## Arabidopsis thaliana Probable methyltransferase PMT28 (At1g19430)

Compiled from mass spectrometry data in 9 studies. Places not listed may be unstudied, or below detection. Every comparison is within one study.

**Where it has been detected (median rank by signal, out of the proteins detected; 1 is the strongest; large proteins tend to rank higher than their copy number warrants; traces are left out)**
* seedling	no. 3300 of 5100 (2 studies, 2900 to 3600)
* shoot	no. 4000 of 6100 (2 studies, 3700 to 4200)
* root	no. 4400 of 7100 (4 studies, 3300 to 5000)
* whole plant	no. 7200 of 10000 (1 study)

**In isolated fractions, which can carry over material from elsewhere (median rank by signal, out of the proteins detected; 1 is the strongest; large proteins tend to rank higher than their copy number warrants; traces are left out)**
* root, plasma membrane	no. 1100 of 4800 (1 study)
* seed, monosomes	no. 1600 of 5900 (1 study)

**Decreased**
* seeds of Arabidopsis thaliana accession Cvi-0; imbibed (48 h) vs after-ripened seeds, monosomal fraction: 2.6-fold (n=3)

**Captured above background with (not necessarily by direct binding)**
* streptavidin pull-downs from 7-day-old Arabidopsis thaliana seedlings expressing TurboID-Venus-ROP6 vs streptavidin pull-downs from 7-day-old Arabidopsis thaliana seedlings expressing TurboID-YFP; TurboID-ROP6 pull-down vs TurboID-YFP alone, both IAA-treated: 2.9-fold (n=3)